**PAFAH1B2, SGNH_hydro domain-containing protein in Cavia porcellus**

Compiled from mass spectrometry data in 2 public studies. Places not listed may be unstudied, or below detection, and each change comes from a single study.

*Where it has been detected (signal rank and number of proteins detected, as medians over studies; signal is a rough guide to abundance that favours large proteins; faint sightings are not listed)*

cochlea	#230 of 1300 (1 study)
retina	#2800 of 6600 (1 study)
sclera	#3400 of 6100 (1 study)
choroid	#3800 of 6700 (1 study)